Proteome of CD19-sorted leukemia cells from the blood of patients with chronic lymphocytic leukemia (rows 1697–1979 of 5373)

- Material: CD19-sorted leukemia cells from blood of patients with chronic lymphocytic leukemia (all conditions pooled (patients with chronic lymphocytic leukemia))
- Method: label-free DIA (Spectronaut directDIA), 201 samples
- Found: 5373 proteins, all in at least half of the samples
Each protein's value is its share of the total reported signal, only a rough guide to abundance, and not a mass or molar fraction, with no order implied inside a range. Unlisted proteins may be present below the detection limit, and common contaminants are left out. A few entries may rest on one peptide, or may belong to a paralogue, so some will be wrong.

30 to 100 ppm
ATP-binding cassette sub-family E member 1 (ABCE1); ATP-binding cassette sub-family F member 1 (ABCF1); Acetyl-CoA acetyltransferase, cytosolic (ACAT2); ADP-ribosylhydrolase ARH1 (ADPRH); adenylosuccinate synthase (ADSS); Arf-GAP domain and FG repeat-containing protein 1 (AGFG1); Aminoacyl tRNA synthase complex-interacting multifunctional protein 2 (AIMP2); novel protein (AL034430.2); Delta-1-pyrroline-5-carboxylate dehydrogenase, mitochondrial (ALDH4A1); AP-1 complex subunit sigma-2 (AP1S2); AP-2 complex subunit alpha-1 (AP2A1); AP-2 complex subunit mu (AP2M1); AP-3 complex subunit beta-1 (AP3B1); DNA dC->dU-editing enzyme APOBEC-3C (APOBEC3C).
Beta-2-glycoprotein 1 (APOH); ADP-ribosylation factor 5 (ARF5); Rho GTPase-activating protein 9 (ARHGAP9); Rho guanine nucleotide exchange factor 6 (ARHGEF6); Set1/Ash2 histone methyltransferase complex subunit ASH2 (ASH2L); BRISC and BRCA1-A complex member 2 (BABAM2); B-cell CLL/lymphoma 7 protein family member C (BCL7C); 3'(2'),5'-bisphosphate nucleotidase 1 (BPNT1); Ribosome biogenesis protein BRX1 homolog (BRIX1); Basigin (BSG); B- and T-lymphocyte attenuator (BTLA); eIF5-mimic protein 2 (BZW1); Ester hydrolase C11orf54 (C11orf54); Calcium-binding protein 39 (CAB39).
Calumenin (CALU); Probable cysteine--tRNA ligase, mitochondrial (CARS2); 3-oxoacyl-[acyl-carrier-protein] reductase (CBR4); PAT complex subunit CCDC47 (CCDC47); coiled-coil domain containing 58 (CCDC58); Coiled-coil domain-containing protein 6 (CCDC6); Coiled-coil domain-containing protein 90B, mitochondrial (CCDC90B); Copper chaperone for superoxide dismutase (CCS); CD2 antigen cytoplasmic tail-binding protein 2 (CD2BP2); CD63 antigen (CD63); Cilia- and flagella-associated protein 20 (CFAP20); Chromosome alignment-maintaining phosphoprotein 1 (CHAMP1); Choline dehydrogenase, mitochondrial (CHDH); Charged multivesicular body protein 2a (CHMP2A).
Charged multivesicular body protein 4a (CHMP4A); Charged multivesicular body protein 7 (CHMP7); N-chimaerin (CHN1); Probable cytosolic iron-sulfur protein assembly protein CIAO1 (CIAO1); CDGSH iron-sulfur domain-containing protein 2 (CISD2); Clathrin light chain B (CLTB); Citramalyl-CoA lyase, mitochondrial (CLYBL); CCR4-NOT transcription complex subunit 3 (CNOT3); COP9 signalosome complex subunit 6 (COPS6); COP9 signalosome complex subunit 8 (COPS8); Atypical kinase COQ8A, mitochondrial (COQ8A); Cytochrome c oxidase subunit 7A2-like, mitochondrial (COX7A2L); Cullin-3 (CUL3); Cullin-4B (CUL4B).
Cytochrome P450 20A1 (CYP20A1); Lipoamide acyltransferase component of branched-chain alpha-keto acid dehydrogenase complex, mitochondrial (DBT); Putative hydrolase DDAH2 (DDAH2); Differentially expressed in FDCP 6 homolog (DEF6); Deoxyribose-phosphate aldolase (DERA); Protein diaphanous homolog 1 (DIAPH1); Exosome complex exonuclease RRP44 (DIS3); DnaJ homolog subfamily B member 1 (DNAJB1); Developmentally-regulated GTP-binding protein 1 (DRG1); Thymidylate kinase (DTYMK); EH domain-containing protein 3 (EHD3); Eukaryotic translation initiation factor 4 gamma 2 (EIF4G2); Eukaryotic translation initiation factor 5 (EIF5); Elongin-C (ELOC).
Epiplakin (EPPK1); Epidermal growth factor receptor substrate 15 (EPS15); Erlin-2 (ERLIN2); Exosome complex component CSL4 (EXOSC1); Exosome complex component 10 (EXOSC10); Fibrinogen gamma chain (FGG); Protein flightless-1 homolog (FLII); Filamin-B (FLNB); Frataxin, mitochondrial (FXN); Ras GTPase-activating protein-binding protein 2 (G3BP2); Trifunctional purine biosynthetic protein adenosine-3 (GART); Transcriptional repressor p66-beta (GATAD2B); GRIP and coiled-coil domain-containing protein 2 (GCC2); Stalled ribosome sensor GCN1 (GCN1).
Elongation factor G, mitochondrial (GFM1); ADP-ribosylation factor-binding protein GGA2 (GGA2); Growth hormone-inducible transmembrane protein (GHITM); Glucosamine-6-phosphate deaminase 1 (GNPDA1); Beta-adrenergic receptor kinase 1 (GRK2); GrpE protein homolog 1, mitochondrial (GRPEL1); Transcription initiation factor IIA subunit 1 (GTF2A1); Transcription initiation factor IIB (GTF2B); Hepatocyte growth factor-regulated tyrosine kinase substrate (HGS); Hippocalcin-like protein 1 (HPCAL1); Heat shock 70 kDa protein 4L (HSPA4L); Iron-sulfur cluster assembly factor IBA57, mitochondrial (IBA57); Immunoglobulin heavy constant delta (IGHD); IQ calmodulin-binding motif-containing protein 1 (IQCB1).
Iron-sulfur cluster assembly 2 homolog, mitochondrial (ISCA2); IST1 homolog (IST1); Intersectin-2 (ITSN2); Lysine-specific demethylase 2A (KDM2A); Kinesin light chain 2 (KLC2); Kynurenine 3-monooxygenase (KMO); Kynurenine--oxoglutarate transaminase 3 (KYAT3); Kynureninase (KYNU); Serine beta-lactamase-like protein LACTB, mitochondrial (LACTB); Ragulator complex protein LAMTOR5 (LAMTOR5); Glutathione S-transferase LANCL1 (LANCL1); Cell growth-regulating nucleolar protein (LYAR); Protein LZIC (LZIC); Microtubule-associated protein 1S (MAP1S).
Mitogen-activated protein kinase kinase kinase kinase 4 (MAP4K4); Microtubule-associated serine/threonine-protein kinase 3 (MAST3); Calcium uniporter protein, mitochondrial (MCU); Chromatin modification-related protein MEAF6 (MEAF6); Mediator of RNA polymerase II transcription subunit 13 (MED13); Menin (MEN1); Migration and invasion enhancer 1 (MIEN1); MORC family CW-type zinc finger protein 3 (MORC3); Mannose-6-phosphate isomerase (MPI); MRG/MORF4L-binding protein (MRGBP); Large ribosomal subunit protein uL1m (MRPL1); Large ribosomal subunit protein uL11m (MRPL11); Large ribosomal subunit protein uL22m (MRPL22); Large ribosomal subunit protein bL34m (MRPL34).
Large ribosomal subunit protein mL40 (MRPL40); Large ribosomal subunit protein mL50 (MRPL50); Large ribosomal subunit protein mL62 (MRPL58); DNA mismatch repair protein Msh3 (MSH3); RNA-binding protein Musashi homolog 2 (MSI2); S-methyl-5'-thioadenosine phosphorylase (MTAP); Mitochondrial transcription rescue factor 1 (MTRES1); Metaxin-1 (MTX1); Interferon-induced GTP-binding protein Mx2 (MX2); c-Myc-binding protein (MYCBP); Marginal zone B- and B1-cell-specific protein (MZB1); NEDD8-activating enzyme E1 regulatory subunit (NAE1); Nuclear receptor coactivator 5 (NCOA5); NADH dehydrogenase [ubiquinone] 1 alpha subcomplex subunit 11 (NDUFA11).
NADH dehydrogenase [ubiquinone] 1 beta subcomplex subunit 1 (NDUFB1); Adaptin ear-binding coat-associated protein 2 (NECAP2); Negative elongation factor A (NELFA); Nuclear factor of activated T-cells, cytoplasmic 1 (NFATC1); NIF3-like protein 1 (NIF3L1); Nucleolar protein 9 (NOP9); Cytosolic Fe-S cluster assembly factor NUBP1 (NUBP1); Nucleobindin-1 (NUCB1); Nuclear ubiquitous casein and cyclin-dependent kinase substrate 1 (NUCKS1); Tudor-interacting repair regulator protein (NUDT16L1); Nucleoporin Nup37 (NUP37); Nucleoporin Nup43 (NUP43); 2'-5'-oligoadenylate synthase 2 (OAS2); 2'-5'-oligoadenylate synthase 3 (OAS3).
Polyadenylate-binding protein 2 (PABPN1); Phosphofurin acidic cluster sorting protein 1 (PACS1); Propionyl-CoA carboxylase beta chain, mitochondrial (PCCB); [Pyruvate dehydrogenase [acetyl-transferring]]-phosphatase 1, mitochondrial (PDP1); Pyridoxal kinase (PDXK); Proline-, glutamic acid- and leucine-rich protein 1 (PELP1); Prefoldin subunit 1 (PFDN1); Prefoldin subunit 5 (PFDN5); Serine/threonine-protein phosphatase PGAM5, mitochondrial (PGAM5); Polyhomeotic-like protein 3 (PHC3); PHD finger protein 1 (PHF1); Phosphatidylinositol 5-phosphate 4-kinase type-2 alpha (PIP4K2A); Phospholipase A-2-activating protein (PLAA); Pleckstrin homology domain-containing family F member 2 (PLEKHF2).
Plasminogen receptor (KT) (PLGRKT); Mitochondrial-processing peptidase subunit alpha (PMPCA); Mitochondrial-processing peptidase subunit beta (PMPCB); DNA-directed RNA polymerase I subunit RPA49 (POLR1E); Amidophosphoribosyltransferase (PPAT); Platelet basic protein (PPBP); Peptidyl-prolyl cis-trans isomerase E (PPIE); Peptidyl-prolyl cis-trans isomerase G (PPIG); Peptidyl-prolyl cis-trans isomerase H (PPIH); Protein phosphatase 1G (PPM1G); Neurabin-2 (PPP1R9B); Protein phosphatase 3 catalytic subunit alpha (PPP3CA); Peroxiredoxin-4 (PRDX4); Guanine nucleotide-exchange factor SEC12 (PREB).
Perforin-1 (PRF1); Protein kinase C delta type (PRKCD); Phosphoribosyl pyrophosphate synthase-associated protein 1 (PRPSAP1); Proteasome subunit beta type-10 (PSMB10); 26S proteasome non-ATPase regulatory subunit 8 (PSMD8); Proteasome activator complex subunit 3 (PSME3); Protein-tyrosine kinase 2-beta (PTK2B); glutaminyl-tRNA synthetase (QARS); KH domain-containing RNA-binding protein QKI (QKI); Ras-related protein Rab-18 (RAB18); Ras-related protein Rab-7L1 (RAB29); Rab3 GTPase-activating protein catalytic subunit (RAB3GAP1); Ras-related protein Rab-5A (RAB5A); Ras-specific guanine nucleotide-releasing factor RalGPS2 (RALGPS2).
Histone-binding protein RBBP7 (RBBP7); RNA-binding protein 15 (RBM15); Pre-mRNA-splicing factor RBM22 (RBM22); Protein RER1 (RER1); Reticulophagy regulator 3 (RETREG3); DNA-binding protein RFX5 (RFX5); Regulator of G-protein signaling 10 (RGS10); Regulator of microtubule dynamics protein 1 (RMDN1); Large ribosomal subunit protein eL21 (RPL21); Regulation of nuclear pre-mRNA domain-containing protein 2 (RPRD2); Ribosome biogenesis regulatory protein homolog (RRS1); RUN and FYVE domain-containing protein 1 (RUFY1); Histone deacetylase complex subunit SAP18 (SAP18); SAP30-binding protein (SAP30BP).
Protein SDA1 homolog (SDAD1); SEC23-interacting protein (SEC23IP); Selenoprotein F (SELENOF); Serpin B8 (SERPINB8); Histone-lysine N-methyltransferase SETD2 (SETD2); Sideroflexin-3 (SFXN3); Small glutamine-rich tetratricopeptide repeat-containing protein alpha (SGTA); Mitochondrial carnitine/acylcarnitine carrier protein (SLC25A20); SWI/SNF-related matrix-associated actin-dependent regulator of chromatin subfamily D member 2 (SMARCD2); Survival of motor neuron-related-splicing factor 30 (SMNDC1); Nuclear body protein SP140 (SP140); Sperm-associated antigen 16 protein (SPAG16); SPRY domain-containing protein 4 (SPRYD4); Steroid receptor RNA activator 1 (SRA1).
Splicing regulatory glutamine/lysine-rich protein 1 (SREK1); Spermidine synthase (SRM); Signal recognition particle subunit SRP72 (SRP72); Serine/arginine-rich splicing factor 6 (SRSF6); Cohesin subunit SA-1 (STAG1); Cohesin subunit SA-2 (STAG2); Serine/threonine-protein kinase 10 (STK10); Serine/threonine-protein kinase 24 (STK24); Serine/threonine-protein kinase 26 (STK26); Striatin (STRN); Syntaxin-binding protein 2 (STXBP2); Protein SGT1 homolog (SUGT1); Transcription elongation factor SPT6 (SUPT6H); Symplekin (SYMPK).
Antigen peptide transporter 2 (TAP2); Threonine--tRNA ligase, mitochondrial (TARS2); TBC1 domain family member 5 (TBC1D5); Tubulin-folding cofactor B (TBCB); F-box-like/WD repeat-containing protein TBL1XR1 (TBL1XR1); THO complex subunit 1 (THOC1); THO complex subunit 3 (THOC3); Nucleolysin TIAR (TIAL1); Mitochondrial import inner membrane translocase subunit Tim8 A (TIMM8A); Mitochondrial import inner membrane translocase subunit Tim9 (TIMM9); Transmembrane 9 superfamily member 2 (TM9SF2); Transmembrane 9 superfamily member 3 (TM9SF3); Transmembrane 9 superfamily member 4 (TM9SF4); Transmembrane emp24 domain-containing protein 4 (TMED4).
Transmembrane protein 11, mitochondrial (TMEM11); Transmembrane protein 160 (TMEM160); Transmembrane and ubiquitin-like domain-containing protein 1 (TMUB1); Trafficking protein particle complex subunit 3 (TRAPPC3); E3 ubiquitin-protein ligase TRIM22 (TRIM22); Multifunctional methyltransferase subunit TRM112-like protein (TRMT112); translocator protein (TSPO); Thioredoxin, mitochondrial (TXN2); Thioredoxin domain-containing protein 17 (TXNDC17); Thymidine phosphorylase (TYMP); Ubiquitin-associated and SH3 domain-containing protein B (UBASH3B); UBX domain-containing protein 1 (UBXN1); UBX domain-containing protein 4 (UBXN4); UBX domain-containing protein 7 (UBXN7).
Ubiquitin carboxyl-terminal hydrolase isozyme L5 (UCHL5); Ubiquitin recognition factor in ER-associated degradation protein 1 (UFD1); Cytochrome b-c1 complex subunit 8 (UQCRQ); Ubiquitin carboxyl-terminal hydrolase 11 (USP11); Vesicle-associated membrane protein-associated protein B/C (VAPB); Vacuolar protein sorting-associated protein 4B (VPS4B); Actin-binding protein WASF3 (WASF3); WD repeat-containing protein 18 (WDR18); WD repeat-containing protein 91 (WDR91); DNA repair protein complementing XP-C cells (XPC); Xaa-Pro aminopeptidase 1 (XPNPEP1); tyrosyl-tRNA synthetase (YARS); Tyrosine--tRNA ligase, mitochondrial (YARS2); Zinc finger BED domain-containing protein 6 (ZBED6/ZC3H11A).
Zinc finger C3H1 domain-containing protein (ZFC3H1); Abscission/NoCut checkpoint regulator (ZFYVE19); CAAX prenyl protease 1 homolog (ZMPSTE24).